## 50S ribosomal protein L16 (rplP), Rhizobium favelukesii

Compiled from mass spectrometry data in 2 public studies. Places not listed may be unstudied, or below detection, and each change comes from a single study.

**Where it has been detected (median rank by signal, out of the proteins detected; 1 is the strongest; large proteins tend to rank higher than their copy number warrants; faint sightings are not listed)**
* cultured cells — rank 62 of 3300 (1 study)

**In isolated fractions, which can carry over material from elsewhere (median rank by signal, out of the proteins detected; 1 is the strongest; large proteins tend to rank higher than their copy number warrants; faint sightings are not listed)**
* cultured cells, membranes — rank 25 of 2800 (1 study)
* cultured cells, cytosol — rank 420 of 1800 (1 study)